At1g36050 (Endoplasmic reticulum vesicle transporter protein), Arabidopsis thaliana

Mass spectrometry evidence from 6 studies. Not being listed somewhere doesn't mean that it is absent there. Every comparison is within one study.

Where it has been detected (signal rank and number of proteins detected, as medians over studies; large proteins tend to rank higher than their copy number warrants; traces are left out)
• root  #2800 of 6600 (3 studies, 2600 to 4000)
• seed  #4300 of 7800 (1 study)
• whole plant  #6800 of 10000 (1 study)

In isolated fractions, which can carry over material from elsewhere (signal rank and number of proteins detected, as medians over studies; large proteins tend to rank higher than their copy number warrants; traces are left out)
• seed, monosomes  #1300 of 6300 (1 study)
• seed, polysomes  #1400 of 5300 (1 study)

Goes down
• imbibed (48 h) vs after-ripened seeds, monosomal fraction [seeds of Arabidopsis thaliana accession Cvi-0]: 4.6x (n=3)